# sspB, Stringent starvation protein B, Escherichia coli

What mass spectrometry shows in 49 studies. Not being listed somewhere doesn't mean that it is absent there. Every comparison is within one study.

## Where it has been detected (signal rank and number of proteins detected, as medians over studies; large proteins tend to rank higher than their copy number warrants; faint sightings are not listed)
  biofilm — no. 740 of 2400 (1 study)
  cultured cells — no. 840 of 1900 (43 studies, middle half 680 to 1000)
  adhered cells — no. 600 of 950 (1 study)
  cultured cells (Escherichia coli with Eggerthella lenta) — no. 780 of 1300 (1 study)
  cultured cells (Escherichia coli with Piromyces finnis) — no. 890 of 1600 (1 study)
  cultured cells (Escherichia coli with Escherichia virus T7) — no. 1300 of 2700 (1 study)
  cultured cells (Escherichia coli with Escherichia phage hildybeyeler) — no. 1300 of 2400 (1 study)

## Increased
  fur ryhB double deletion vs wild type, anaerobic growth — Escherichia coli K-12 MG1655 cells grown in MOPS glucose minimal medium — 1.7× (n=3)
  90 min outgrowth vs stationary phase (0 min) — Escherichia coli K-12 cells growing in LB — 6.5× (n=2)
  nitroxoline-resistant mutant M10 vs wild type — Escherichia coli ATCC 25922 grown to early stationary phase in Mueller-Hinton broth — 1.6× (n=4)

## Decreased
  periplasmic hGH production (Hbp signal peptide) vs empty vector — Escherichia coli W3110 Δrha cells carrying a rhamnose-inducible expression vector, grown in LB — 2.4× (n=3)
  periplasmic hGH production (OmpA signal peptide) vs empty vector — Escherichia coli W3110 Δrha cells carrying a rhamnose-inducible expression vector, grown in LB — 2.2× (n=3)
  periplasmic hGH production (PhoA signal peptide) vs empty vector — Escherichia coli W3110 Δrha cells carrying a rhamnose-inducible expression vector, grown in LB — 2.2× (n=3)
  Resc4 expression vs natural metC expression — soluble fraction of E. coli delta metC cells grown in minimal medium to stationary phase — 1.6× (n=3)

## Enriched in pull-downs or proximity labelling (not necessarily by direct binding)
  Resc4 pull-down vs column without bait — soluble lysate of Escherichia coli on Ni-NTA columns — 8.5× (n=2)